Title: Rattus norvegicus Cd276 – CD276 antigen

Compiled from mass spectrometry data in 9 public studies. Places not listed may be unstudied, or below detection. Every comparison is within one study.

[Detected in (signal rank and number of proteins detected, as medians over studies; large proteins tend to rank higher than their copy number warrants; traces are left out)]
- cultured neuronal cells | rank 1900 of 6300 (1 study)
- bone marrow mesenchymal stromal cells | rank 3000 of 7300 (1 study)
- atrial cardiomyocytes | rank 2900 of 4400 (1 study)
- primitive heart tube | rank 4500 of 7100 (1 study)
- neurointermediate lobe of pituitary | rank 4600 of 7000 (1 study)

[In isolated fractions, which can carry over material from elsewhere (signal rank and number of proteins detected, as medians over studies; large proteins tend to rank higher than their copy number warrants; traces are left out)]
- cortical neurons, cell surface | rank 210 of 830 (1 study)
- L6 myoblasts, membranes | rank 1700 of 6200 (1 study)

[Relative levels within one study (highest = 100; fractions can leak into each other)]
- tumor cell spheroids 100, microvascular fragment spheroids 51, angiotumoroids 38

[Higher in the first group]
- neonatal rat ventricular myocytes in culture; Tbx18 transduction vs GFP transduction: 1.3-fold (n=5)

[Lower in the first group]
- angiotumoroids of primary rat breast tumor cells co-cultured with adipose-derived microvascular fragments in low-attachment culture vs spheroids of primary rat breast tumor cells grown in low-attachment culture; angiotumoroid (tumor cells plus microvascular fragments) vs tumor cell spheroid: 2.6-fold (n=4)
- membrane-enriched fraction of rat L6 myoblast cell line differentiated into myotubes; 3 days of differentiation vs undifferentiated myoblasts: 1.3-fold (n=3)
- membrane-enriched fraction of rat L6 myoblast cell line differentiated into myotubes; 7-day myotubes vs undifferentiated myoblasts: 2.2-fold (n=3)